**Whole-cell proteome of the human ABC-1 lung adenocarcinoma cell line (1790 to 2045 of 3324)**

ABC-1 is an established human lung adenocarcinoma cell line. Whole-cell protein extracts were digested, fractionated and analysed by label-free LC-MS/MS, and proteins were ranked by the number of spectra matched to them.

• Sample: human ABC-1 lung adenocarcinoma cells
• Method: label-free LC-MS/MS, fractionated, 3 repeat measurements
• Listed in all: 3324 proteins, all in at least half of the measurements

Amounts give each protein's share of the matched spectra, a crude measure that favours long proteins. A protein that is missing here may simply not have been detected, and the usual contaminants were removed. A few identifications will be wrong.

gene_name	description	amount (ppm)	seen_in
NUP54	Nucleoporin p54	98	3/3
COA3	Cytochrome c oxidase assembly factor 3 homolog, mitochondrial	98	3/3
C2orf49	Ashwin	98	3/3
YTHDF1	YTH domain-containing family protein 1	98	3/3
EIF5A	Eukaryotic translation initiation factor 5A-1	98	3/3
DLG1	Disks large homolog 1	98	3/3
GALM	Galactose mutarotase	97	3/3
ACOT7	Cytosolic acyl coenzyme A thioester hydrolase	97	3/3
ACTL6A	Actin-like protein 6A	97	3/3
TPX2	Targeting protein for Xklp2	97	3/3
ACY1	Aminoacylase-1	97	3/3
NPC2	NPC intracellular cholesterol transporter 2	97	3/3
STX12	Syntaxin-12	97	3/3
SH3GL1	Endophilin-A2	97	3/3
KLC1	Kinesin light chain 1	96	3/3
NDUFV1	NADH dehydrogenase [ubiquinone] flavoprotein 1, mitochondrial	96	3/3
ITGAV	Integrin alpha-V	96	2/3
SP100	Nuclear autoantigen Sp-100	96	3/3
GALNT3	Polypeptide N-acetylgalactosaminyltransferase 3	96	3/3
PLA2G4A	Cytosolic phospholipase A2	96	3/3
RRM1	Ribonucleoside-diphosphate reductase large subunit	96	3/3
ATXN2	Ataxin-2	96	3/3
SART3	Spliceosome associated factor 3, U4/U6 recycling protein	96	3/3
DAP3	Small ribosomal subunit protein mS29	96	2/3
L1RE1	LINE-1 retrotransposable element ORF1 protein	96	2/3
RALA	Ras-related protein Ral-A	96	3/3
RRAS2	Ras-related protein R-Ras2	96	3/3
WDR44	WD repeat-containing protein 44	96	2/3
ATP6V1C1	V-type proton ATPase subunit C 1	95	3/3
CIAPIN1	Anamorsin	95	3/3
SQSTM1	Sequestosome-1	95	3/3
MAN2B1	Lysosomal alpha-mannosidase	95	3/3
CNOT1	CCR4-NOT transcription complex subunit 1	95	3/3
OSTF1	Osteoclast-stimulating factor 1	95	3/3
MYO1D	Unconventional myosin-Id	95	3/3
C9orf78	Splicing factor C9orf78	95	3/3
SVIL	Supervillin	95	3/3
GGPS1	Geranylgeranyl pyrophosphate synthase	95	3/3
THYN1	Thymocyte nuclear protein 1	95	2/3
NIPSNAP1	Protein NipSnap homolog 1	95	2/3
HEBP2	Heme-binding protein 2	95	2/3
CIB1	Calcium and integrin-binding protein 1	94	3/3
SRPRA	Signal recognition particle receptor subunit alpha	94	3/3
HTRA2	Serine protease HTRA2, mitochondrial	94	3/3
MTPN	Myotrophin	94	3/3
RPS19	Small ribosomal subunit protein eS19	94	3/3
DCTN3	Dynactin subunit 3	94	3/3
RBM10	RNA-binding protein 10	94	3/3
ADH5	Alcohol dehydrogenase class-3	94	3/3
CDS2	Phosphatidate cytidylyltransferase 2	94	3/3
CHID1	Chitinase domain-containing protein 1	94	2/3
PIN4	Peptidyl-prolyl cis-trans isomerase NIMA-interacting 4	94	3/3
PAK1	Serine/threonine-protein kinase PAK 1	94	3/3
TRAPPC5	Trafficking protein particle complex subunit 5	94	3/3
KGD4	Alpha-ketoglutarate dehydrogenase component 4	94	3/3
ERMP1	Endoplasmic reticulum metallopeptidase 1	93	3/3
PTP4A1	Protein tyrosine phosphatase type IVA 1	93	3/3
DERA	Deoxyribose-phosphate aldolase	93	3/3
PTK2	Focal adhesion kinase 1	93	3/3
MRPL39	Large ribosomal subunit protein mL39	93	3/3
NELFB	Negative elongation factor B	93	3/3
RNASEH2B	Ribonuclease H2 subunit B	93	3/3
KIAA1143	Uncharacterized protein KIAA1143	93	3/3
RPL22	Large ribosomal subunit protein eL22	93	3/3
RPAP3	RNA polymerase II-associated protein 3	93	3/3
ZC2HC1A	Zinc finger C2HC domain-containing protein 1A	92	3/3
PRPF19	Pre-mRNA-processing factor 19	92	3/3
SEC13	Protein SEC13 homolog	92	3/3
SNRPE	Small nuclear ribonucleoprotein E	92	3/3
TPRN	Taperin	92	3/3
C1orf198	Uncharacterized protein C1orf198	92	3/3
PMPCA	Mitochondrial-processing peptidase subunit alpha	92	3/3
HIRIP3	HIRA-interacting protein 3	92	3/3
CEP131	Centrosomal protein of 131 kDa	92	2/3
PSMB9	Proteasome subunit beta type-9	92	3/3
DHX29	ATP-dependent RNA helicase DHX29	92	3/3
YBX3	Y-box-binding protein 3	92	3/3
TBCA	Tubulin-specific chaperone A	92	3/3
GSR	Glutathione reductase, mitochondrial	92	3/3
MYO18B	Unconventional myosin-XVIIIb	92	3/3
MRPS22	Small ribosomal subunit protein mS22	92	3/3
LMTK2	Serine/threonine-protein kinase LMTK2	92	3/3
RAB32	Ras-related protein Rab-32	91	3/3
COPS6	COP9 signalosome complex subunit 6	91	3/3
SMN1	Survival motor neuron protein	91	3/3
UBE2J1	Ubiquitin-conjugating enzyme E2 J1	91	3/3
PSPH	Phosphoserine phosphatase	91	3/3
SYMPK	Symplekin	91	3/3
SEC61B	Protein transport protein Sec61 subunit beta	91	3/3
WBP2	WW domain-binding protein 2	91	3/3
CBX5	Chromobox protein homolog 5	91	3/3
CHMP5	Charged multivesicular body protein 5	91	3/3
DNAJC10	DnaJ homolog subfamily C member 10	91	3/3
CHMP4C	Charged multivesicular body protein 4c	91	3/3
SF3B4	Splicing factor 3B subunit 4	90	2/3
ESYT1	Extended synaptotagmin-1	90	2/3
NOSIP	Nitric oxide synthase-interacting protein	90	3/3
SSBP1	Single-stranded DNA-binding protein, mitochondrial	90	3/3
RPS6KA1	Ribosomal protein S6 kinase alpha-1	90	3/3
ATP6V1B2	V-type proton ATPase subunit B, brain isoform	90	3/3
MIA2	Melanoma inhibitory activity protein 2	90	3/3
DUSP23	Dual specificity protein phosphatase 23	90	3/3
RNASEH2A	Ribonuclease H2 subunit A	90	3/3
PTPN23	Tyrosine-protein phosphatase non-receptor type 23	90	3/3
HDHD5	Haloacid dehalogenase-like hydrolase domain-containing 5	90	2/3
ADPRS	ADP-ribosylhydrolase ARH3	90	2/3
EIF4B	Eukaryotic translation initiation factor 4B	90	3/3
SLC25A10	Mitochondrial dicarboxylate carrier	90	3/3
AP3B1	AP-3 complex subunit beta-1	90	2/3
TWF2	Twinfilin-2	90	3/3
CD47	Leukocyte surface antigen CD47	89	3/3
CCDC90B	Coiled-coil domain-containing protein 90B, mitochondrial	89	3/3
ERLIN1	Erlin-1	89	3/3
GNAI3	Guanine nucleotide-binding protein G(i) subunit alpha-3	89	3/3
ACSF2	Medium-chain acyl-CoA ligase ACSF2, mitochondrial	89	3/3
FLYWCH2	FLYWCH family member 2	89	3/3
NMRAL1	NmrA-like family domain-containing protein 1	89	3/3
PPP1R21	Protein phosphatase 1 regulatory subunit 21	88	3/3
TRMT5	tRNA (guanine(37)-N(1))-methyltransferase	88	3/3
WASH2P	WAS protein family homolog 2	88	3/3
AKAP13	A-kinase anchor protein 13	88	3/3
NAT10	RNA cytidine acetyltransferase	88	2/3
HPCAL1	Hippocalcin-like protein 1	88	2/3
PRPSAP2	Phosphoribosyl pyrophosphate synthase-associated protein 2	88	2/3
NCSTN	Nicastrin	88	3/3
AGK	Acylglycerol kinase, mitochondrial	88	3/3
RFC5	Replication factor C subunit 5	88	3/3
NDUFA10	NADH dehydrogenase [ubiquinone] 1 alpha subcomplex subunit 10, mitochondrial	87	3/3
GNA11	Guanine nucleotide-binding protein subunit alpha-11	87	3/3
SRSF6	Serine/arginine-rich splicing factor 6	87	3/3
GMPPA	Mannose-1-phosphate guanylyltransferase regulatory subunit alpha	87	3/3
BAD	Bcl2-associated agonist of cell death	87	3/3
MUC16	Mucin-16	87	3/3
VPS51	Vacuolar protein sorting-associated protein 51 homolog	87	3/3
PPP1CB	Serine/threonine-protein phosphatase PP1-beta catalytic subunit	87	3/3
TSC22D2	TSC22 domain family protein 2	87	3/3
CHMP1A	Charged multivesicular body protein 1a	86	3/3
CHP1	Calcineurin B homologous protein 1	86	3/3
EIF3K	Eukaryotic translation initiation factor 3 subunit K	86	3/3
RAB31	Ras-related protein Rab-31	86	3/3
SDC1	Syndecan-1	86	3/3
STX8	Syntaxin-8	86	3/3
RIF1	Telomere-associated protein RIF1	86	3/3
RGS10	Regulator of G-protein signaling 10	86	3/3
GET3	ATPase GET3	86	3/3
FAM98B	Protein FAM98B	86	3/3
RPS24	Small ribosomal subunit protein eS24	85	3/3
MRPL18	Large ribosomal subunit protein uL18m	85	3/3
MAL2	Protein MAL2	85	3/3
DNTTIP1	Deoxynucleotidyltransferase terminal-interacting protein 1	85	3/3
PUM1	Pumilio homolog 1	85	2/3
PEF1	Peflin	85	2/3
PPP2R5D	Serine/threonine-protein phosphatase 2A 56 kDa regulatory subunit delta isoform	85	3/3
SEC61A1	Protein transport protein Sec61 subunit alpha isoform 1	85	3/3
HEXA	Beta-hexosaminidase subunit alpha	85	3/3
COG2	Conserved oligomeric Golgi complex subunit 2	85	3/3
NPTN	Neuroplastin	85	3/3
TXLNG	Gamma-taxilin	85	3/3
RPS23	Small ribosomal subunit protein uS12	85	3/3
TCEAL4	Transcription elongation factor A protein-like 4	85	3/3
PRCC	Proline-rich protein PRCC	85	3/3
IPO9	Importin-9	84	2/3
ARHGEF5	Rho guanine nucleotide exchange factor 5	84	3/3
PNO1	RNA-binding protein PNO1	84	3/3
DCK	Deoxycytidine kinase	84	3/3
AIDA	Axin interactor, dorsalization-associated protein	84	3/3
OSGEP	tRNA N6-adenosine threonylcarbamoyltransferase	84	3/3
SAR1B	Small COPII coat GTPase SAR1B	84	3/3
CUL4A	Cullin-4A	84	3/3
NDUFB4	NADH dehydrogenase [ubiquinone] 1 beta subcomplex subunit 4	84	3/3
GNG12	Guanine nucleotide-binding protein G(I)/G(S)/G(O) subunit gamma-12	84	3/3
SERPINB5	Serpin B5	84	3/3
MRPL58	Large ribosomal subunit protein mL62	84	3/3
SNRPB2	U2 small nuclear ribonucleoprotein B''	83	3/3
LAMTOR1	Ragulator complex protein LAMTOR1	83	3/3
EPS15	Epidermal growth factor receptor substrate 15	83	2/3
GOSR2	Golgi SNAP receptor complex member 2	83	2/3
TXNDC9	Thioredoxin domain-containing protein 9	83	3/3
NUDT5	ADP-sugar pyrophosphatase	83	3/3
NES	Nestin	82	3/3
GLTP	Glycolipid transfer protein	82	3/3
C8orf33	UPF0488 protein C8orf33	82	3/3
WDR11	WD repeat-containing protein 11	82	3/3
UFC1	Ubiquitin-fold modifier-conjugating enzyme 1	82	3/3
COPS2	COP9 signalosome complex subunit 2	82	2/3
RFC2	Replication factor C subunit 2	82	2/3
PURB	Transcriptional regulator protein Pur-beta	82	2/3
SMARCE1	SWI/SNF-related matrix-associated actin-dependent regulator of chromatin subfamily E member 1	82	3/3
TRMT112	Multifunctional methyltransferase subunit TRM112-like protein	82	3/3
EXOC1	Exocyst complex component 1	82	3/3
ACADSB	Short/branched chain specific acyl-CoA dehydrogenase, mitochondrial	81	3/3
TOM1	Target of Myb1 membrane trafficking protein	81	3/3
UBQLN4	Ubiquilin-4	81	3/3
NFU1	NFU1 iron-sulfur cluster scaffold homolog, mitochondrial	81	2/3
MRPS7	Small ribosomal subunit protein uS7m	81	2/3
CHCHD6	MICOS complex subunit MIC25	81	2/3
CPOX	Oxygen-dependent coproporphyrinogen-III oxidase, mitochondrial	81	3/3
MAPK13	Mitogen-activated protein kinase 13	81	3/3
CTSZ	Cathepsin Z	81	3/3
EIF2B4	Translation initiation factor eIF2B subunit delta	81	3/3
CNP	2',3'-cyclic-nucleotide 3'-phosphodiesterase	81	3/3
B2M	Beta-2-microglobulin	81	3/3
DNAJC13	DnaJ homolog subfamily C member 13	80	2/3
PPM1B	Protein phosphatase 1B	80	2/3
TIMM8B	Mitochondrial import inner membrane translocase subunit Tim8 B	80	3/3
ADNP	Activity-dependent neuroprotector homeobox protein	80	2/3
TAX1BP1	Tax1-binding protein 1	80	3/3
FAHD1	Oxaloacetate tautomerase FAHD1, mitochondrial	80	3/3
TUBA1C	Tubulin alpha-1C chain	80	2/3
CKB	Creatine kinase B-type	80	2/3
STAM2	Signal transducing adapter molecule 2	79	3/3
RPS13	Small ribosomal subunit protein uS15	79	3/3
HACD3	Very-long-chain (3R)-3-hydroxyacyl-CoA dehydratase 3	79	3/3
ANKRD17	Ankyrin repeat domain-containing protein 17	79	3/3
PRRC1	Protein PRRC1	79	3/3
FBXL18	F-box/LRR-repeat protein 18	79	3/3
CARMIL1	F-actin-uncapping protein LRRC16A	79	3/3
NUBP1	Cytosolic Fe-S cluster assembly factor NUBP1	79	3/3
KLC4	Kinesin light chain 4	79	3/3
TMSB10	Thymosin beta-10	79	3/3
MAP4K5	Mitogen-activated protein kinase kinase kinase kinase 5	79	3/3
RPE	Ribulose-phosphate 3-epimerase	79	3/3
CUL1	Cullin-1	79	3/3
COG4	Conserved oligomeric Golgi complex subunit 4	79	3/3
JAGN1	Protein jagunal homolog 1	78	3/3
EPN2	Epsin-2	78	3/3
TSFM	Elongation factor Ts, mitochondrial	78	3/3
TTN	Titin	78	3/3
TIAL1	Nucleolysin TIAR	78	3/3
ATP5PF	ATP synthase peripheral stalk subunit F6, mitochondrial	78	3/3
IFT27	Intraflagellar transport protein 27 homolog	78	3/3
NDUFA2	NADH dehydrogenase [ubiquinone] 1 alpha subcomplex subunit 2	78	3/3
LYSMD2	LysM and putative peptidoglycan-binding domain-containing protein 2	78	3/3
RPL3	Large ribosomal subunit protein uL3	78	3/3
TMEM87A	Transmembrane protein 87A	78	3/3
RHEB	GTP-binding protein Rheb	78	3/3
DFFA	DNA fragmentation factor subunit alpha	78	2/3
PIGS	GPI-anchor transamidase component PIGS	78	3/3
UBXN7	UBX domain-containing protein 7	78	3/3
AP1S1	AP-1 complex subunit sigma-1A	78	3/3
BPHL	Serine hydrolase BPHL	78	2/3
GAR1	H/ACA ribonucleoprotein complex subunit 1	77	3/3
RAB35	Ras-related protein Rab-35	77	3/3
STX6	Syntaxin-6	77	3/3
PPP1CC	Serine/threonine-protein phosphatase PP1-gamma catalytic subunit	77	3/3
FAS	Tumor necrosis factor receptor superfamily member 6	77	3/3
CBFB	Core-binding factor subunit beta	77	3/3
RPL34	Large ribosomal subunit protein eL34	77	3/3
PPP1R10	Serine/threonine-protein phosphatase 1 regulatory subunit 10	77	3/3
RAB9A	Ras-related protein Rab-9A	77	3/3
RPL27A	Large ribosomal subunit protein uL15	77	3/3
PPP6C	Serine/threonine-protein phosphatase 6 catalytic subunit	77	3/3
GOSR1	Golgi SNAP receptor complex member 1	77	2/3
SELENOS	Selenoprotein S	77	3/3
SAMM50	Sorting and assembly machinery component 50 homolog	77	3/3
UBE2V1	Ubiquitin-conjugating enzyme E2 variant 1	77	3/3